ABM domain-containing protein (SCO1909), Streptomyces coelicolor

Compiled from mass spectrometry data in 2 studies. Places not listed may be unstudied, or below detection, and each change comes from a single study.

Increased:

- Streptomyces coelicolor colonies grown on SFM agar; strain 2H1I vs wild type: 1.5-fold (n=3)
- Streptomyces coelicolor colonies grown on SFM agar; strain 9H1A vs wild type: 1.6-fold (n=3)
- Streptomyces coelicolor A3(2) scbA deletion strains grown on solid 79NG medium; atrA overexpression vs empty vector, both in scbA deletion strain, 27 h: 12-fold (n=3)